== Equus caballus NDUFB7 (NADH dehydrogenase [ubiquinone] 1 beta subcomplex subunit 7) ==

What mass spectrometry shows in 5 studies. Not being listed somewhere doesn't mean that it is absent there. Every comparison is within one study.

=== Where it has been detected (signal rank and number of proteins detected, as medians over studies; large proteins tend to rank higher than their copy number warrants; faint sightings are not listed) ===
- left ventricle  rank 420 of 3600 (2 studies, 390 to 460)
- left atrium  rank 430 of 3100 (3 studies, 170 to 440)
- right atrium  rank 510 of 3900 (2 studies, 480 to 550)
- right ventricle  rank 600 of 4600 (1 study)
- myofibroblasts  rank 1600 of 3200 (1 study)
- superficial digital flexor tendon  rank 2400 of 4600 (1 study)
- deep digital flexor tendon  rank 2300 of 3900 (1 study)
- common digital extensor tendon  rank 2400 of 3800 (1 study)